# Bos taurus DMAC2L – ATP synthase subunit s, mitochondrial [P22027]

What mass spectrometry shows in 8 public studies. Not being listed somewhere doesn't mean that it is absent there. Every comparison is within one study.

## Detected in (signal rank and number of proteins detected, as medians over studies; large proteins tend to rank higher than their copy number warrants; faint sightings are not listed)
  sperm	no. 840 of 1700 (3 studies, 280 to 840)
  kidney	no. 2300 of 5200 (1 study)
  arcuate nucleus	no. 2200 of 4300 (1 study)
  submandibular gland	no. 2000 of 3100 (1 study)

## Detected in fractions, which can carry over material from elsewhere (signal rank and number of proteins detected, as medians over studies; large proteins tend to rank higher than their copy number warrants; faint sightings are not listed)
  heart, mitochondria	no. 340 of 3500 (1 study)

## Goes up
  conventional differentiation medium vs undifferentiated myoblasts in myoblast medium, in primary bovine myoblast lines derived from skeletal muscle and expanded in culture: 2.1× (n=2)